Homo sapiens GTF2IRD2B (General transcription factor II-I repeat domain-containing protein 2B)

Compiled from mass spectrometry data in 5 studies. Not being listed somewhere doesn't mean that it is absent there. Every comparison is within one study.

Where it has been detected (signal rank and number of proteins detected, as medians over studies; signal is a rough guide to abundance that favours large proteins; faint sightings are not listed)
medulloblastoma	rank 2800 of 7200 (1 study)
myotubes	rank 2700 of 4800 (1 study)
Burkitt lymphoma tumor	rank 2900 of 4900 (1 study)

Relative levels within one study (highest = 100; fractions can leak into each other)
COG-LL-402h cells 100, Kasumi-2 cells 91, MHH-CALL-3 cells 77, Kasumi-10 cells 73, down to A3 cells 11

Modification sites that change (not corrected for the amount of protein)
S516 phosphorylation (Q6EKJ0): 30 min anti-IgM stimulation vs unstimulated, both with DMSO solvent, in human BL-2 Burkitt lymphoma cells: 2.4× higher (n=2)